T-complex protein 1 subunit zeta (CCT6), Saccharomyces cerevisiae

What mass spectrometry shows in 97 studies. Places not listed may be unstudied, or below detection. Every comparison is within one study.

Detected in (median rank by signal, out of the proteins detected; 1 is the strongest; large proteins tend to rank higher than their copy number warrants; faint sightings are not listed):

* cultured cells	#540 of 3000 (87 studies, middle half 410 to 720)
* meiotic cells	#640 of 2600 (1 study)
* colonies	#980 of 2500 (1 study)

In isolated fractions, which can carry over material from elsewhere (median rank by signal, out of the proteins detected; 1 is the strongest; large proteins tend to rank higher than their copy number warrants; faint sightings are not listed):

* cultured cells, ribosomes	#230 of 1900 (1 study)
* cultured cells, insoluble fraction	#390 of 3000 (2 studies, 350 to 430)
* cultured cells, cytosol	#450 of 2600 (1 study)
* cultured cells, soluble fraction	#470 of 2700 (3 studies, 330 to 530)
* cultured cells, 78,000 g pellet	#520 of 2800 (1 study)
* cultured cells, chromatin	#650 of 4300 (2 studies, 400 to 910)
* cultured cells, vacuoles	#450 of 2000 (1 study)
* cultured cells, crude membranes	#750 of 3500 (1 study)
* cultured cells, 24,000 g pellet	#770 of 3400 (1 study)
* cultured cells, carbonate-washed membranes	#790 of 2900 (1 study)
* cultured cells, 12,000 g pellet	#920 of 3600 (1 study)
* cultured cells, nucleus	#980 of 3400 (1 study)

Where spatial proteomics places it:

* cytosol	yeast cells

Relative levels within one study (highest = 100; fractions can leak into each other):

* fractions of cultured cells: 100 kDa filter retentate 100, 30 kDa filter retentate 72, 50 kDa filter retentate 36
* fractions of cultured cells: cytosol 100, 78,000 g pellet 60, 24,000 g pellet 45, 1,000 g pellet 41, down to 6,000 g pellet 32

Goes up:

* chromatin fraction of alpha-factor G1-arrested Saccharomyces cerevisiae cells; Zeocin vs untreated, in wild-type cells: 1.3x (n=3)

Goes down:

* Saccharomyces cerevisiae cultures (total lysate); 42 °C for 30 min vs 25 °C: 1.6x (n=3)

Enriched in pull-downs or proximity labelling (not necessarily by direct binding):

* FTP affinity purifications from Saccharomyces cerevisiae cells; wild-type uS5-FTP pull-down vs FTP alone: quantified only in uS5 wild type (n=4)
* cobalt-affinity pull-downs from UV-irradiated Saccharomyces cerevisiae W303 cells; His-Hsc82 pull-down vs untagged strain pull-down: 4.6x (n=3)
* cobalt-affinity pull-downs from UV-irradiated Saccharomyces cerevisiae W303 cells; His-Hsp90-Bpa pull-down vs untagged strain pull-down: 3x (n=3)
* anti-HA pull-downs from Saccharomyces cerevisiae cells grown on ethanol; HA-Gid11 pull-down vs untagged control, cells grown on ethanol: 4.4x (n=4)
* anti-V5 pull-downs of V5-Pdr3 from W303 yeast cells vs anti-V5 pull-downs from W303 yeast cells (no V5 tag control); V5-Pdr3 pull-down vs untagged control, both under import stress: quantified only in import stress (n=2)

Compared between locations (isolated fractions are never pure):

* high-speed sedimentation fractions of cross-linked lysate of Saccharomyces cerevisiae cells expressing Myc-tagged Tpk3; pellet vs supernatant fraction, unstressed: 11x lower (n=3)